## Leishmania donovani LDBPK_301440, N-acyl-L-amino acid amidohydrolase, putative [E9BLN7]

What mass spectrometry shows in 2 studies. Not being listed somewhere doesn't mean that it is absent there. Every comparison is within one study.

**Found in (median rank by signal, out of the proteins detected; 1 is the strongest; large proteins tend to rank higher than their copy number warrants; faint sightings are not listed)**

* axenic amastigotes — no. 200 of 2500 (1 study)
* cultured cells — no. 910 of 5800 (2 studies, 800 to 1000)

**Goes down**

* 24 h spermidine starvation vs spermidine-supplemented 0 h, in Leishmania donovani spermidine synthase deletion (del-spdsyn) promastigotes: 1.4× (n=3)
* 48 h spermidine starvation vs spermidine-supplemented 0 h, in Leishmania donovani spermidine synthase deletion (del-spdsyn) promastigotes: 1.7× (n=3)